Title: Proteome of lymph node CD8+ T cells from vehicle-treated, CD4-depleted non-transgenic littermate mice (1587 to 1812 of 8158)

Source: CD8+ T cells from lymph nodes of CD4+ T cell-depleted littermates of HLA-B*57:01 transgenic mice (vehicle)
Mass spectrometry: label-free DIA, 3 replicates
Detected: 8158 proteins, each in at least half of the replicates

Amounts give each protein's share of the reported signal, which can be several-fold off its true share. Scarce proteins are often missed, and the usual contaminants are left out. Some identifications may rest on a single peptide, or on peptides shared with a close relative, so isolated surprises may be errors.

1587. Ifi203 Interferon-activable protein 203 — 44 ppm
1588. Mtf2 Metal-response element-binding transcription factor 2 — 44 ppm
1589. Tars1 Threonine--tRNA ligase 1, cytoplasmic — 44 ppm
1590. Erp29 Endoplasmic reticulum resident protein 29 — 44 ppm
1591. Vps4a Vacuolar protein sorting-associated protein 4A — 44 ppm
1592. Dnajb11 DnaJ homolog subfamily B member 11 — 43 ppm
1593. Mob3a MOB kinase activator 3A — 43 ppm
1594. Cul3 Cullin-3 — 43 ppm
1595. Polr3c DNA-directed RNA polymerase III subunit RPC3 — 43 ppm
1596. Gmpr2 GMP reductase 2 — 43 ppm
1597. Cdkn2aip CDKN2A-interacting protein — 43 ppm
1598. Psmf1 Proteasome inhibitor PI31 subunit — 43 ppm
1599. Ube2k Ubiquitin-conjugating enzyme E2 K — 43 ppm
1600. Tsnax Translin-associated protein X — 43 ppm
1601. Gga1 ADP-ribosylation factor-binding protein GGA1 — 43 ppm
1602. Esyt2 Extended synaptotagmin-2 — 43 ppm
1603. Hsdl2 Hydroxysteroid dehydrogenase-like protein 2 — 43 ppm
1604. Atg12 Ubiquitin-like protein ATG12 — 43 ppm
1605. Abhd11 sn-1-specific diacylglycerol lipase ABHD11 — 43 ppm
1606. Abce1 ATP-binding cassette sub-family E member 1 — 43 ppm
1607. Arhgef2 Rho guanine nucleotide exchange factor 2 — 43 ppm
1608. Chchd3 MICOS complex subunit Mic19 — 43 ppm
1609. Ppm1f Protein phosphatase 1F — 43 ppm
1610. Polr2h DNA-directed RNA polymerases I, II, and III subunit RPABC3 — 43 ppm
1611. Mrpl58 Large ribosomal subunit protein mL62 — 43 ppm
1612. Tmem254 Transmembrane protein 254 — 43 ppm
1613. Wbp11 WW domain-binding protein 11 — 43 ppm
1614. Rtf1 RNA polymerase-associated protein RTF1 homolog — 43 ppm
1615. Isca2 Iron-sulfur cluster assembly 2 homolog, mitochondrial — 43 ppm
1616. Uba7 Ubiquitin-like modifier-activating enzyme 7 — 43 ppm
1617. Drg1 Developmentally-regulated GTP-binding protein 1 — 43 ppm
1618. Zmpste24 CAAX prenyl protease 1 homolog — 43 ppm
1619. Larp1 La-related protein 1 — 43 ppm
1620. Chmp1a Charged multivesicular body protein 1a — 43 ppm
1621. Cwc22 Pre-mRNA-splicing factor CWC22 homolog — 43 ppm
1622. Eif2a Eukaryotic translation initiation factor 2A — 42 ppm
1623. Gmds GDP-mannose 4,6 dehydratase — 42 ppm
1624. Eef1a2 Elongation factor 1-alpha 2 — 42 ppm
1625. Suclg2 Succinate--CoA ligase [GDP-forming] subunit beta, mitochondrial — 42 ppm
1626. Sigirr Single Ig IL-1-related receptor — 42 ppm
1627. Hmox2 Heme oxygenase 2 — 42 ppm
1628. Wdr33 pre-mRNA 3' end processing protein WDR33 — 42 ppm
1629. Pik3r1 Phosphatidylinositol 3-kinase regulatory subunit alpha — 42 ppm
1630. RTRAF RNA transcription, translation and transport factor protein — 42 ppm
1631. Polr2b DNA-directed RNA polymerase II subunit RPB2 — 42 ppm
1632. S100a4 Protein S100-A4 — 42 ppm
1633. Plrg1 Pleiotropic regulator 1 — 42 ppm
1634. Nfkb2 Nuclear factor NF-kappa-B p100 subunit — 42 ppm
1635. Eif4b Eukaryotic translation initiation factor 4B — 42 ppm
1636. Trappc4 Trafficking protein particle complex subunit 4 — 42 ppm
1637. Csrp1 Cysteine and glycine-rich protein 1 — 42 ppm
1638. Tomm34 Mitochondrial import receptor subunit TOM34 — 42 ppm
1639. Supt5h Transcription elongation factor SPT5 — 42 ppm
1640. Prpf4 U4/U6 small nuclear ribonucleoprotein Prp4 — 42 ppm
1641. Stoml2 Stomatin-like protein 2, mitochondrial — 42 ppm
1642. Tbc1d13 TBC1 domain family member 13 — 42 ppm
1643. Cirbp Cold-inducible RNA-binding protein — 42 ppm
1644. Wnk1 Serine/threonine-protein kinase WNK1 — 42 ppm
1645. Atp6v1b2 V-type proton ATPase subunit B, brain isoform — 42 ppm
1646. Txn2 Thioredoxin, mitochondrial — 42 ppm
1647. Rpn2 Dolichyl-diphosphooligosaccharide--protein glycosyltransferase subunit 2 — 42 ppm
1648. Cinp Cyclin-dependent kinase 2-interacting protein — 42 ppm
1649. Gmppa Mannose-1-phosphate guanylyltransferase regulatory subunit alpha — 41 ppm
1650. Eed Polycomb protein EED — 41 ppm
1651. Rbm4b RNA-binding protein 4B — 41 ppm
1652. Actbl2 Beta-actin-like protein 2 — 41 ppm
1653. Grn Progranulin — 41 ppm
1654. Nt5dc1 5'-nucleotidase domain-containing protein 1 — 41 ppm
1655. Snx2 Sorting nexin-2 — 41 ppm
1656. Larp7 La-related protein 7 — 41 ppm
1657. Dnttip2 Deoxynucleotidyltransferase terminal-interacting protein 2 — 41 ppm
1658. Gmip GEM-interacting protein — 41 ppm
1659. Pmpca Mitochondrial-processing peptidase subunit alpha — 41 ppm
1660. Ppil4 Peptidyl-prolyl cis-trans isomerase-like 4 — 41 ppm
1661. Sf3a2 Splicing factor 3A subunit 2 — 41 ppm
1662. Acsl5 Long-chain-fatty-acid--CoA ligase 5 — 41 ppm
1663. Exosc9 Exosome complex component RRP45 — 41 ppm
1664. Pde2a cGMP-dependent 3',5'-cyclic phosphodiesterase — 41 ppm
1665. Tmed4 Transmembrane emp24 domain-containing protein 4 — 41 ppm
1666. Srpk1 SRSF protein kinase 1 — 41 ppm
1667. Wdr82 WD repeat-containing protein 82 — 41 ppm
1668. Nip7 60S ribosome subunit biogenesis protein NIP7 homolog — 41 ppm
1669. Babam2 BRISC and BRCA1-A complex member 2 — 41 ppm
1670. Clybl Citramalyl-CoA lyase, mitochondrial — 41 ppm
1671. Elp1 Elongator complex protein 1 — 41 ppm
1672. Hspa14 Heat shock 70 kDa protein 14 — 41 ppm
1673. Tial1 Nucleolysin TIAR — 41 ppm
1674. Trim21 E3 ubiquitin-protein ligase TRIM21 — 41 ppm
1675. Psmd7 26S proteasome non-ATPase regulatory subunit 7 — 41 ppm
1676. Afg2a ATPase family gene 2 protein homolog A — 41 ppm
1677. Jak1 Tyrosine-protein kinase JAK1 — 41 ppm
1678. Slc25a20 Mitochondrial carnitine/acylcarnitine carrier protein — 41 ppm
1679. Xpo7 Exportin-7 — 41 ppm
1680. Trappc3 Trafficking protein particle complex subunit 3 — 41 ppm
1681. Purb Transcriptional regulator protein Pur-beta — 41 ppm
1682. Ube2h Ubiquitin-conjugating enzyme E2 H — 41 ppm
1683. Iap IgE-binding protein — 41 ppm
1684. Sipa1 Signal-induced proliferation-associated protein 1 — 41 ppm
1685. Ampd2 AMP deaminase 2 — 41 ppm
1686. Aspscr1 Tether containing UBX domain for GLUT4 — 41 ppm
1687. Otulinl Inactive ubiquitin thioesterase OTULINL — 40 ppm
1688. Atp1b1 Sodium/potassium-transporting ATPase subunit beta-1 — 40 ppm
1689. Ppm1h Protein phosphatase 1H — 40 ppm
1690. Dcaf8 DDB1- and CUL4-associated factor 8 — 40 ppm
1691. Pck2 Phosphoenolpyruvate carboxykinase [GTP], mitochondrial — 40 ppm
1692. Srp68 Signal recognition particle subunit SRP68 — 40 ppm
1693. Gyg1 Glycogenin-1 — 40 ppm
1694. Rad23a UV excision repair protein RAD23 homolog A — 40 ppm
1695. Nfatc2 Nuclear factor of activated T-cells, cytoplasmic 2 — 40 ppm
1696. Tbcb Tubulin-folding cofactor B — 40 ppm
1697. Xrn1 5'-3' exoribonuclease 1 — 40 ppm
1698. Mcts1 Malignant T-cell-amplified sequence 1 — 40 ppm
1699. Ncbp3 Nuclear cap-binding protein subunit 3 — 40 ppm
1700. Ddx42 ATP-dependent RNA helicase DDX42 — 40 ppm
1701. Fth1 Ferritin heavy chain — 40 ppm
1702. Naga Alpha-N-acetylgalactosaminidase — 40 ppm
1703. Sit1 Signaling threshold-regulating transmembrane adapter 1 — 40 ppm
1704. Thoc5 THO complex subunit 5 homolog — 40 ppm
1705. Hddc2 5'-deoxynucleotidase HDDC2 — 40 ppm
1706. Ifih1 Interferon-induced helicase C domain-containing protein 1 — 40 ppm
1707. Dctn2 Dynactin subunit 2 — 40 ppm
1708. Nop16 Nucleolar protein 16 — 40 ppm
1709. Ddx56 Probable ATP-dependent RNA helicase DDX56 — 40 ppm
1710. Cyth4 Cytohesin-4 — 40 ppm
1711. Nol11 Nucleolar protein 11 — 40 ppm
1712. Kpna4 Importin subunit alpha-3 — 40 ppm
1713. Usp9x Ubiquitin carboxyl-terminal hydrolase 9X — 40 ppm
1714. Srpra Signal recognition particle receptor subunit alpha — 40 ppm
1715. Lamtor5 Ragulator complex protein LAMTOR5 — 40 ppm
1716. Nae1 NEDD8-activating enzyme E1 regulatory subunit — 40 ppm
1717. Gbe1 1,4-alpha-glucan-branching enzyme — 40 ppm
1718. mt-Nd2 NADH-ubiquinone oxidoreductase chain 2 — 40 ppm
1719. F11r Junctional adhesion molecule A — 40 ppm
1720. Ctsl Procathepsin L — 40 ppm
1721. Rrp7a Ribosomal RNA-processing protein 7 homolog A — 40 ppm
1722. Mtnd4 NADH-ubiquinone oxidoreductase chain 4 — 40 ppm
1723. Cltb Clathrin light chain B — 39 ppm
1724. Wdr46 WD repeat-containing protein 46 — 39 ppm
1725. Vwa5a von Willebrand factor A domain-containing protein 5A — 39 ppm
1726. Q8VE95 UPF0598 protein C8orf82 homolog — 39 ppm
1727. Atp2a3 Sarcoplasmic/endoplasmic reticulum calcium ATPase 3 — 39 ppm
1728. Usp3 Ubiquitin carboxyl-terminal hydrolase 3 — 39 ppm
1729. Tapbpl Tapasin-related protein — 39 ppm
1730. Htra2 Serine protease HTRA2, mitochondrial — 39 ppm
1731. Cdk2ap1/Cdk2ap2 Cyclin-dependent kinase 2-associated protein 1 — 39 ppm
1732. Mrpl37 Large ribosomal subunit protein mL37 — 39 ppm
1733. Dstn Destrin — 39 ppm
1734. Ahctf1 Protein ELYS — 39 ppm
1735. Trim33 E3 ubiquitin-protein ligase TRIM33 — 39 ppm
1736. Prpf38a Pre-mRNA-splicing factor 38A — 39 ppm
1737. Dctn1 Dynactin subunit 1 — 39 ppm
1738. Clec2d C-type lectin domain family 2 member D — 39 ppm
1739. Tomm70 Mitochondrial import receptor subunit TOM70 — 39 ppm
1740. Mrpl13 Large ribosomal subunit protein uL13m — 39 ppm
1741. Nfu1 NFU1 iron-sulfur cluster scaffold homolog, mitochondrial — 39 ppm
1742. Fli1 Friend leukemia integration 1 transcription factor — 39 ppm
1743. Pld3 5'-3' exonuclease PLD3 — 39 ppm
1744. Gusb Beta-glucuronidase — 39 ppm
1745. Mrpl47 Large ribosomal subunit protein uL29m — 39 ppm
1746. Cox6a1 Cytochrome c oxidase subunit 6A1, mitochondrial — 39 ppm
1747. Gimap5 GTPase IMAP family member 5 — 39 ppm
1748. Pdlim5 PDZ and LIM domain protein 5 — 39 ppm
1749. Ngly1 Peptide-N(4)-(N-acetyl-beta-glucosaminyl)asparagine amidase — 39 ppm
1750. Atp11c Phospholipid-transporting ATPase 11C — 39 ppm
1751. Wdr75 WD repeat-containing protein 75 — 39 ppm
1752. Mios GATOR2 complex protein MIOS — 39 ppm
1753. Psme3 Proteasome activator complex subunit 3 — 38 ppm
1754. Nup160 Nuclear pore complex protein Nup160 — 38 ppm
1755. Agfg1 Arf-GAP domain and FG repeat-containing protein 1 — 38 ppm
1756. Prpf40a Pre-mRNA-processing factor 40 homolog A — 38 ppm
1757. Aatf Protein AATF — 38 ppm
1758. Foxp1 Forkhead box protein P1 — 38 ppm
1759. Ap1g2 AP-1 complex subunit gamma-like 2 — 38 ppm
1760. Nat10 RNA cytidine acetyltransferase — 38 ppm
1761. Plgrkt Plasminogen receptor (KT) — 38 ppm
1762. Pithd1 PITH domain-containing protein 1 — 38 ppm
1763. Slc35c1 GDP-fucose transporter 1 — 38 ppm
1764. Letmd1 LETM1 domain-containing protein 1 — 38 ppm
1765. Samm50 Sorting and assembly machinery component 50 homolog — 38 ppm
1766. Cfdp1 Craniofacial development protein 1 — 38 ppm
1767. Cops3 COP9 signalosome complex subunit 3 — 38 ppm
1768. Slc25a24 Mitochondrial adenyl nucleotide antiporter SLC25A24 — 38 ppm
1769. Abi3 ABI gene family member 3 — 38 ppm
1770. Arfgap2 ADP-ribosylation factor GTPase-activating protein 2 — 38 ppm
1771. Cope Coatomer subunit epsilon — 38 ppm
1772. Ppwd1 Peptidylprolyl isomerase domain and WD repeat-containing protein 1 — 38 ppm
1773. Rsbn1 Lysine-specific demethylase 9 — 38 ppm
1774. Abcb7 Iron-sulfur clusters transporter ABCB7, mitochondrial — 38 ppm
1775. Lrch3 DISP complex protein LRCH3 — 38 ppm
1776. Snx12 Sorting nexin-12 — 38 ppm
1777. Mtr Methionine synthase — 38 ppm
1778. Hmgb3 High mobility group protein B3 — 38 ppm
1779. Ss18 Protein SSXT — 38 ppm
1780. Rcl1 RNA 3'-terminal phosphate cyclase-like protein — 38 ppm
1781. Rala Ras-related protein Ral-A — 38 ppm
1782. Cherp Calcium homeostasis endoplasmic reticulum protein — 38 ppm
1783. Rel Proto-oncogene c-Rel — 37 ppm
1784. Rbbp5 Retinoblastoma-binding protein 5 — 37 ppm
1785. Vbp1 Prefoldin subunit 3 — 37 ppm
1786. Ndufv2 NADH dehydrogenase [ubiquinone] flavoprotein 2, mitochondrial — 37 ppm
1787. Csde1 Cold shock domain-containing protein E1 — 37 ppm
1788. Rbmx RNA-binding motif protein, X chromosome — 37 ppm
1789. Tmem43 Transmembrane protein 43 — 37 ppm
1790. Pepd Xaa-Pro dipeptidase — 37 ppm
1791. Btbd9 BTB/POZ domain-containing protein 9 — 37 ppm
1792. Sart1 U4/U6.U5 tri-snRNP-associated protein 1 — 37 ppm
1793. Card11 Caspase recruitment domain-containing protein 11 — 37 ppm
1794. Kif2a Kinesin-like protein KIF2A — 37 ppm
1795. Ube2v2 Ubiquitin-conjugating enzyme E2 variant 2 — 37 ppm
1796. Nfyb Nuclear transcription factor Y subunit beta — 37 ppm
1797. Pcid2 PCI domain-containing protein 2 — 37 ppm
1798. Ptgr2 Prostaglandin reductase 2 — 37 ppm
1799. Bysl Bystin — 37 ppm
1800. Q9CRC3 UPF0235 protein C15orf40 homolog — 37 ppm
1801. Nmi N-myc-interactor — 37 ppm
1802. Acss1 Acetyl-coenzyme A synthetase 2-like, mitochondrial — 37 ppm
1803. Edc3 Enhancer of mRNA-decapping protein 3 — 37 ppm
1804. Ik Protein Red — 37 ppm
1805. Ccnk Cyclin-K — 37 ppm
1806. Scyl1 N-terminal kinase-like protein — 37 ppm
1807. Ints11 Integrator complex subunit 11 — 37 ppm
1808. Gtf2b Transcription initiation factor IIB — 37 ppm
1809. Ptrh2 Peptidyl-tRNA hydrolase 2, mitochondrial — 37 ppm
1810. Actr1a Alpha-centractin — 37 ppm
1811. Exosc1 Exosome complex component CSL4 — 37 ppm
1812. Nubp2 Cytosolic Fe-S cluster assembly factor NUBP2 — 37 ppm